== Proteins in whole-cell lysate of human DLD-1 colorectal cancer cells carrying an auxin-inducible degron on NUP153 [1-228 of 1828] ==

The DLD-1 colorectal adenocarcinoma cells used here had the NUP153 gene edited on both alleles to carry an auxin-inducible degron, so that the protein can be degraded within hours of adding auxin. NUP153 is one of three nucleoporins that make up the basket on the nuclear side of the pore complex, together with NUP50 and TPR. This sample comes from cells not given auxin and was measured as a whole lysate by label-free mass spectrometry.

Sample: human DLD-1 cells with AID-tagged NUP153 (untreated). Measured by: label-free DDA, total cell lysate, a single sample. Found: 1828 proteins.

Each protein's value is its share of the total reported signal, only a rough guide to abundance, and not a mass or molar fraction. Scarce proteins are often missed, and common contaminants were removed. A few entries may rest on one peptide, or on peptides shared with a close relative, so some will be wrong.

Gene name	Name	Amount (%)
GAPDH	Glyceraldehyde-3-phosphate dehydrogenase	3.8
PKM	Pyruvate kinase PKM	3.3
HSPD1	60 kDa heat shock protein, mitochondrial	2
ENO1	Alpha-enolase	2
NPM1	Nucleophosmin	1.3
HSPA5	Endoplasmic reticulum chaperone BiP	1.2
PPIA	Peptidyl-prolyl cis-trans isomerase A	1.2
HSP90AA1	Heat shock protein HSP 90-alpha	1.1
EEF2	Elongation factor 2	1.1
HSPA8	Heat shock cognate 71 kDa protein	1.1
PLEC	Plectin	1
HNRNPA2B1	Heterogeneous nuclear ribonucleoproteins A2/B1	0.98
AHNAK	Neuroblast differentiation-associated protein AHNAK	0.97
NCL	Nucleolin	0.8
HNRNPK	Heterogeneous nuclear ribonucleoprotein K	0.78
HSP90AB1	Heat shock protein HSP 90-beta	0.76
LDHA	L-lactate dehydrogenase A chain	0.73
HSP90B1	Endoplasmin	0.7
FLNA	Filamin-A	0.69
ALDOA	Fructose-bisphosphate aldolase A	0.69
LDHB	L-lactate dehydrogenase B chain	0.58
PDIA3	Protein disulfide-isomerase A3	0.58
LMNA	Prelamin-A/C	0.56
HSPE1	10 kDa heat shock protein, mitochondrial	0.55
H4C1	Histone H4	0.55
GSTP1	Glutathione S-transferase P	0.53
MYH9	Myosin-9	0.53
HSPB1	Heat shock protein beta-1	0.52
PFN1	Profilin-1	0.52
HSPA9	Stress-70 protein, mitochondrial	0.52
AGR2	Anterior gradient protein 2 homolog	0.5
P4HB	Protein disulfide-isomerase	0.49
YWHAZ	14-3-3 protein zeta/delta	0.49
MDH2	Malate dehydrogenase, mitochondrial	0.48
ANXA2	Annexin A2	0.47
VCP	Transitional endoplasmic reticulum ATPase	0.47
HNRNPU	Heterogeneous nuclear ribonucleoprotein U	0.47
CLTC	Clathrin heavy chain 1	0.46
GANAB	Neutral alpha-glucosidase AB	0.44
HNRNPM	Heterogeneous nuclear ribonucleoprotein M	0.42
HNRNPA1	Heterogeneous nuclear ribonucleoprotein A1	0.42
ATP5F1B	ATP synthase F(1) complex subunit beta, mitochondrial	0.42
TUBB	Tubulin beta chain	0.42
PGK1	Phosphoglycerate kinase 1	0.42
ATP5F1A	ATP synthase F(1) complex subunit alpha, mitochondrial	0.42
RAN	GTP-binding nuclear protein Ran	0.41
PRDX1	Peroxiredoxin-1	0.4
PHGDH	D-3-phosphoglycerate dehydrogenase	0.39
TPI1	Triosephosphate isomerase	0.38
PRDX2	Peroxiredoxin-2	0.38
CALR	Calreticulin	0.38
FASN	Fatty acid synthase	0.37
PPIB	Peptidyl-prolyl cis-trans isomerase B	0.37
HNRNPA3	Heterogeneous nuclear ribonucleoprotein A3	0.36
CCT2	T-complex protein 1 subunit beta	0.35
RPSA	Small ribosomal subunit protein uS2	0.35
LRPPRC	Leucine-rich PPR motif-containing protein, mitochondrial	0.34
FLNB	Filamin-B	0.34
PRKDC	DNA-dependent protein kinase catalytic subunit	0.34
CFL1	Cofilin-1	0.34
DYNC1H1	Cytoplasmic dynein 1 heavy chain 1	0.33
XRCC5	X-ray repair cross-complementing protein 5	0.33
YWHAE	14-3-3 protein epsilon	0.32
CCT4	T-complex protein 1 subunit delta	0.32
XRCC6	X-ray repair cross-complementing protein 6	0.32
PDIA6	Protein disulfide-isomerase A6	0.31
VDAC1	Non-selective voltage-gated ion channel VDAC1	0.31
LGALS3	Galectin-3	0.31
RACK1	Small ribosomal subunit protein RACK1	0.31
GPI	Glucose-6-phosphate isomerase	0.3
HNRNPL	Heterogeneous nuclear ribonucleoprotein L	0.3
RPL4	Large ribosomal subunit protein uL4	0.3
EPRS1	Bifunctional glutamate/proline--tRNA ligase	0.3
PCBP1	Poly(rC)-binding protein 1	0.29
HNRNPC	Heterogeneous nuclear ribonucleoproteins C1/C2	0.29
CCT8	T-complex protein 1 subunit theta	0.29
EZR	Ezrin	0.28
KPNB1	Importin subunit beta-1	0.28
UBA1	Ubiquitin-like modifier-activating enzyme 1	0.28
CANX	Calnexin	0.27
MIF	Macrophage migration inhibitory factor	0.27
TUFM	Elongation factor Tu, mitochondrial	0.27
RPL6	Large ribosomal subunit protein eL6	0.27
CCT5	T-complex protein 1 subunit epsilon	0.26
SPTBN1	Spectrin beta chain, non-erythrocytic 1	0.26
TCP1	T-complex protein 1 subunit alpha	0.25
CCT3	T-complex protein 1 subunit gamma	0.25
DHX9	ATP-dependent RNA helicase A	0.24
PGD	6-phosphogluconate dehydrogenase, decarboxylating	0.24
ACTN4	Alpha-actinin-4	0.24
RPL7	Large ribosomal subunit protein uL30	0.24
MATR3	Matrin-3	0.23
TRIM28	Transcription intermediary factor 1-beta	0.23
CLIC1	Chloride intracellular channel protein 1	0.23
PTBP1	Polypyrimidine tract-binding protein 1	0.23
CCT7	T-complex protein 1 subunit eta	0.23
PCNA	Proliferating cell nuclear antigen	0.23
PA2G4	Proliferation-associated protein 2G4	0.23
PHB2	Prohibitin-2	0.22
RPS8	Small ribosomal subunit protein eS8	0.22
KHSRP	Far upstream element-binding protein 2	0.22
PHB1	Prohibitin 1	0.22
TKT	Transketolase	0.21
RPS3	Small ribosomal subunit protein uS3	0.21
CCT6A	T-complex protein 1 subunit zeta	0.21
SHMT2	Serine hydroxymethyltransferase, mitochondrial	0.21
RPL3	Large ribosomal subunit protein uL3	0.21
PSAT1	Phosphoserine aminotransferase	0.21
STIP1	Stress-induced-phosphoprotein 1	0.21
DSP	Desmoplakin	0.21
PDIA4	Protein disulfide-isomerase A4	0.21
ATIC	Bifunctional purine biosynthesis protein ATIC	0.21
TXN	Thioredoxin	0.21
SPTAN1	Spectrin alpha chain, non-erythrocytic 1	0.2
HMGB1	High mobility group protein B1	0.2
RPN1	Dolichyl-diphosphooligosaccharide--protein glycosyltransferase subunit 1	0.2
PARP1	Poly [ADP-ribose] polymerase 1	0.2
NONO	Non-POU domain-containing octamer-binding protein	0.2
VCL	Vinculin	0.2
LMNB1	Lamin-B1	0.2
CTSD	Cathepsin D	0.2
IPO5	Importin-5	0.2
PAICS	Bifunctional phosphoribosylaminoimidazole carboxylase/phosphoribosylaminoimidazole succinocarboxamide synthetase	0.19
GART	Trifunctional purine biosynthetic protein adenosine-3	0.19
RPS7	Small ribosomal subunit protein eS7	0.19
VDAC2	Non-selective voltage-gated ion channel VDAC2	0.19
MTHFD1	C-1-tetrahydrofolate synthase, cytoplasmic	0.18
SLC3A2	Amino acid transporter heavy chain SLC3A2	0.18
H1-5	Histone H1.5	0.17
IARS1	Isoleucine--tRNA ligase, cytoplasmic	0.17
ILF2	Interleukin enhancer-binding factor 2	0.17
ACLY	ATP-citrate synthase	0.17
IMPDH2	Inosine-5'-monophosphate dehydrogenase 2	0.17
RPLP2	Large ribosomal subunit protein P2	0.17
RPS3A	Small ribosomal subunit protein eS1	0.16
RPL7A	Large ribosomal subunit protein eL8	0.16
RPL13	Large ribosomal subunit protein eL13	0.16
SFPQ	Splicing factor, proline- and glutamine-rich	0.16
EIF3A	Eukaryotic translation initiation factor 3 subunit A	0.16
EEF1D	Elongation factor 1-delta	0.16
RPL12	Large ribosomal subunit protein uL11	0.16
G6PD	Glucose-6-phosphate 1-dehydrogenase	0.16
PEBP1	Phosphatidylethanolamine-binding protein 1	0.15
EEF1G	Elongation factor 1-gamma	0.15
RPS15A	Small ribosomal subunit protein uS8	0.15
RPS5	Small ribosomal subunit protein uS7	0.15
SRSF3	Serine/arginine-rich splicing factor 3	0.15
WDR1	WD repeat-containing protein 1	0.15
YARS1	Tyrosine--tRNA ligase, cytoplasmic	0.15
CPOX	Oxygen-dependent coproporphyrinogen-III oxidase, mitochondrial	0.15
IDH1	Isocitrate dehydrogenase [NADP] cytoplasmic	0.15
RPL5	Large ribosomal subunit protein uL18	0.15
HSPA4	Heat shock 70 kDa protein 4	0.15
CKAP4	Cytoskeleton-associated protein 4	0.14
UGDH	UDP-glucose 6-dehydrogenase	0.14
SLC25A3	Solute carrier family 25 member 3	0.14
RPS16	Small ribosomal subunit protein uS9	0.14
SRSF1	Serine/arginine-rich splicing factor 1	0.14
RPS4X	Small ribosomal subunit protein eS4, X isoform	0.14
RPL15	Large ribosomal subunit protein eL15	0.14
RPS12	Small ribosomal subunit protein eS12	0.14
GARS1	Glycine--tRNA ligase	0.14
CAP1	Adenylyl cyclase-associated protein 1	0.14
HNRNPF	Heterogeneous nuclear ribonucleoprotein F	0.14
PRDX3	Thioredoxin-dependent peroxide reductase, mitochondrial	0.14
DDX5	Probable ATP-dependent RNA helicase DDX5	0.14
PPA1	Inorganic pyrophosphatase	0.14
RPS18	Small ribosomal subunit protein uS13	0.13
UGP2	UTP--glucose-1-phosphate uridylyltransferase	0.13
DDX39B	Spliceosome RNA helicase DDX39B	0.13
JUP	Junction plakoglobin	0.13
RPS9	Small ribosomal subunit protein uS4	0.13
HYOU1	Hypoxia up-regulated protein 1	0.13
RPL9	Large ribosomal subunit protein uL6	0.13
CAND1	Cullin-associated NEDD8-dissociated protein 1	0.13
NASP	Nuclear autoantigenic sperm protein	0.13
CS	Citrate synthase, mitochondrial	0.13
TXNDC5	Thioredoxin domain-containing protein 5	0.13
RPL18	Large ribosomal subunit protein eL18	0.12
RNH1	Ribonuclease inhibitor	0.12
SOD1	Superoxide dismutase [Cu-Zn]	0.12
TLN1	Talin-1	0.12
HNRNPAB	Heterogeneous nuclear ribonucleoprotein A/B	0.12
CTNND1	Catenin delta-1	0.12
RPL8	Large ribosomal subunit protein uL2	0.12
ILF3	Interleukin enhancer-binding factor 3	0.12
MCM7	DNA replication licensing factor MCM7	0.12
PCBP2	Poly(rC)-binding protein 2	0.12
EPCAM	Epithelial cell adhesion molecule	0.12
PTMA	Prothymosin alpha	0.12
LMNB2	Lamin-B2	0.11
SLC25A5	ADP/ATP translocase 2	0.11
PSMA1	Proteasome subunit alpha type-1	0.11
RPL11	Large ribosomal subunit protein uL5	0.11
RPS2	Small ribosomal subunit protein uS5	0.11
PRKCSH	Glucosidase 2 subunit beta	0.11
HSPH1	Heat shock protein 105 kDa	0.11
EIF4A3	Eukaryotic initiation factor 4A-III	0.11
SNRNP200	U5 small nuclear ribonucleoprotein 200 kDa helicase	0.11
ALDH18A1	Delta-1-pyrroline-5-carboxylate synthase	0.11
ERH	Enhancer of rudimentary homolog	0.11
RPLP1	Large ribosomal subunit protein P1	0.11
XPO1	Exportin-1	0.11
NAP1L1	Nucleosome assembly protein 1-like 1	0.11
CACYBP	Calcyclin-binding protein	0.11
PRPF19	Pre-mRNA-processing factor 19	0.11
EIF4A1	Eukaryotic initiation factor 4A-I	0.11
RPS20	Small ribosomal subunit protein uS10	0.11
SET	Protein SET	0.11
OLA1	Obg-like ATPase 1	0.11
PPL	Periplakin	0.1
VARS1	Valine--tRNA ligase	0.1
HNRNPH1	Heterogeneous nuclear ribonucleoprotein H	0.1
ACTB	Actin, cytoplasmic 1	0.1
PSMA6	Proteasome subunit alpha type-6	0.1
RPS11	Small ribosomal subunit protein uS17	0.1
DPYSL2	Dihydropyrimidinase-related protein 2	0.1
HMGB2	High mobility group protein B2	0.1
RPS19	Small ribosomal subunit protein eS19	0.1
DDX17	Probable ATP-dependent RNA helicase DDX17	0.1
RPL10A	Large ribosomal subunit protein uL1	0.1
PPP2R1A	Serine/threonine-protein phosphatase 2A 65 kDa regulatory subunit A alpha isoform	0.1
SSRP1	FACT complex subunit SSRP1	0.1
DHX15	ATP-dependent RNA helicase DHX15	0.099
PSMD1	26S proteasome non-ATPase regulatory subunit 1	0.099
ATP1A1	Sodium/potassium-transporting ATPase subunit alpha-1	0.099
RPS10	Small ribosomal subunit protein eS10	0.099
RUVBL2	RuvB-like 2	0.098

The most abundant proteins are glycolytic enzymes, heat shock chaperones, nucleophosmin, hnRNPs and cytoskeletal scaffolds like plectin and AHNAK. This is the expected makeup of a proliferating epithelial line. The intestinal goblet-cell protein AGR2 also ranks high, in keeping with the cells' colonic origin.